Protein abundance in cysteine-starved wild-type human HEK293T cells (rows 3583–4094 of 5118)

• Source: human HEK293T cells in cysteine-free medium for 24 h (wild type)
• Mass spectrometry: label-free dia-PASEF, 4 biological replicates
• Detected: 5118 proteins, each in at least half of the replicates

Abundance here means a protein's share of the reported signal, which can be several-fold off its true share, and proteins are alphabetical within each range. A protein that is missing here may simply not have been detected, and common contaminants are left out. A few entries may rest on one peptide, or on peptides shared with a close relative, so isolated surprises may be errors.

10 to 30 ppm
ABI2; ACAA1; ACACA; ACOT9; ADGRE5; AFTPH; AGGF1; AGPS; AGTRAP; AK3; AKAP17A; AKT3.
ALDH1A2; ALDH5A1; ALDH6A1; AMBRA1; AMOTL1; ANAPC4; ANAPC5; ANLN; ANXA4; AP2A1; APLP2; ARHGAP1.
ARHGEF2; ARID1B; ARPC1B; AS3MT; ATF2; ATG7; ATP2B4; ATP5PB; ATP6AP1; ATP6V1H; AURKB; AZI2.
B3GLCT; B4GAT1; BAG5; BAIAP2; BCAM; BCKDHA; BCL9; BDH2; BLOC1S4; BORCS8; BPNT2; BRAT1.
BRCA1; BRD3; BRMS1L; BTAF1; BTRC; C5orf22; CAMK1; CARMIL2; CAT; CBX2; CC2D1A; CCDC134.
CCZ1B/CCZ1; CD320; CD55; CDC27; CDK6; CDPF1; CEBPA; CENPX; CEP131; CFAP20; CHAC2; CHAF1B.
CHD8; CIAO2A; CLCC1; CLP1; CNOT7; CNOT8; COASY; COL14A1; COL4A2; COMMD10; COMMD2; COMMD4.
COX6A1; COX7B; CRYZ; CTBS; CTDSPL2; CTPS2; CYREN; DBT; DCAF1; DCTD; DDR2; DDX20.
DHCR7; DHRS4; DLG1; DLGAP4; DLGAP5; DNAJB12; DNAJC17; DNAJC19; DNAJC21; DPM1; DYNC2H1; DYNLT3.
EAF1; EDARADD; EDRF1; EEF2K; EHBP1; EHD1; EIF2B3; EIF2D; EMC6; ENPP4; EP300; EP400P1.
EPN2; EPS8; ERAL1; ERI3; ESYT2; FAM118B; FAM193B; FAM219A; FAM98A; FAM98B; FBLN1; FBXO2.
FBXO22; FCRLA; FDXR; FIZ1; FKBP15; FKBP8; FLVCR1; FMC1; FMR1; FN3KRP; FOSB; FOXK2.
FOXO3B; FRG1; FXR1; GABPB1; GBE1; GCAT; GCC1; GCLC; GEMIN8; GFUS; GGA1; GGPS1.
GHITM; GIGYF1; GINS1; GJA1; GLCCI1; GLRX2; GMPPA; GNA11; GNAI1; GNG10; GOLPH3; GPBP1L1.
GPN1; GPR50; GPT2; GRPEL2; GTF2A2; GTPBP1; GUSB; HDHD2; HEXIM2; HIP1; HMCES; HOXA13.
HS2ST1; HTT; IDH3G; IFT43; IGF2; INTS10; INTS3; INTS4; IQGAP2; IRF2BPL; ISCA1; JAGN1.
JAM3; JMJD6; JPH1; KAT7; KCNB2; KCTD1; KCTD17; KEAP1; KIF14; KIF22; KIF23; KLF16.
KLRG2; KNL1; KNTC1; KYAT3; L2HGDH; LARS2; LCMT1; LIN37; LIN7A; LMO7; LNPEP; LRP1.
LY6E; MAF1; MAGT1; MAP1A; MAPK9; MASTL; MBD2; MBLAC2; MDN1; ME1; MED26; MEN1.
METTL1; METTL14; MFSD1; MGAT4C; MICALL1; MIPEP; MKRN1; MMGT1; MMUT; MOCS2; MON2; MPDZ.
MPLKIP; MPP1; MPP2; MRPL10; MRPL23; MRPL24; MRPL27; MRPL37; MRPL45; MRPS24; MRTFA; MTCH1.
MTMR1; MTNAP1; MTR; MTRR; MYO1C; MZT2A; NAA25; NACC1; NADK2; NAGLU; NARS2; NCLN.
NCR3LG1; NDUFA12; NDUFB4; NFIA; NFKB1; NFKBIA; NFKBIB; NGLY1; NHEJ1; NHSL1; NKX2-4; NMD3.
NOB1; NR3C1; NT5C; NT5DC2; NUDT16L1; NVL; OGFR; OSBPL11; OTULIN; OXR1; P3H3; PAAF1.
PARG; PATJ; PATL1; PAX6; PBRM1; PBX1; PBX2; PCYOX1L; PCYT2; PDE4DIP; PDPR; PDS5A.
PHC3; PIK3C2A; PJA1; PLA2G12A; POLA1; POLR1B; POP1; POR; PPAN; PPCS; PPFIBP1; PPM1E.
PPP1R12C; PPP2R1B; PRIM2; PRKCD; PROSER1; PRPF39; PRPSAP1; PRR12; PRTFDC1; PRXL2A; PTCD3; PTK2.
PTP4A2; PTRH2; PUM2; PUM3; PUS1; PXN; PYGO2; PYURF; QTRT1; RAB23; RAB4A; RAB5B.
RABGAP1; RACGAP1; RALB; RAP2B; RAPH1; RBBP9; RBM15; RBM6; RBM7; RBMXL1; RBP1; RBPMS2.
RBSN; RCCD1; RCL1; RER1; RERE; RILPL1; RIMOC1; RNASEH2B; RNF146; RNF25; RNMT; RP2.
RPIA; RPL26L1; RPP40; RRAGC; RRAS2; RSBN1L; RSU1; RTCA; RTN1; S100PBP; SALL2; SATB2.
SCD; SCML2; SCNM1; SCRN3; SDAD1; SEC11A; SEC24D; SEC62; SERPING1; SETDB1; SFT2D3; SH3KBP1.
SH3PXD2B; SHPK; SIX4; SLC16A10; SLC25A11; SLC2A1; SLC30A1; SLC35F6; SLC5A3; SLC7A11; SLITRK5; SMAP1.
SMG6; SMIM12; SMYD5; SNTB2; SOAT1; SORBS3; SORT1; SOX2; SP2; SPAG5; SPC25; SPIN1.
SPR; SPTLC1; SREK1IP1; SRGAP2; STIM1; STK38; STRIP1; STT3B; STX3; STX8; STXBP3; SUPT7L.
SWAP70; SYNGR1; SYNGR2; SYNJ2BP; TACC2; TAF5; TAGLN3; TASOR; TBC1D10B; TBC1D13; TBC1D23; TBC1D9B.
TBCC; TBRG4; TCAF1; TCF12; TCF3; TEX264; TFDP1; THAP11; THBS1; THUMPD3; TIGAR; TIMM50.
TKFC; TMEM179B; TMEM192; TMEM230; TMEM258; TMEM30A; TMEM33; TMEM43; TOR1A; TOR2A; TPBG; TPMT.
TRAPPC11; TRAPPC4; TRAPPC8; TRIM65; TRIOBP; TRIP10; TRMT1; TRMT6; TRMT61A; TRRAP; TSEN15; TSR1.
TTC27; TTC5; TTC9C; TUFT1; TXNDC16; UBE2E1; UBE2Q1; UBE4A; UBTD2; UBXN4; UNC119B; UPF2.
UQCC3; USP39; USP42; UTP11; VHL; VPS26B; VPS28; VPS4B; VTI1B; WASHC2C; WDR41; WDR46.
WDR48; WDR89; WRNIP1; XAB2; XPNPEP3; YAF2; YKT6; ZC2HC1A; ZDHHC5; ZEB2; ZFP36L2; ZFP64.
ZKSCAN1; ZNF444; ZNF580; ZNF598; ZNF609; ZNF688; ZNF70; ZNG1B/ZNG1A.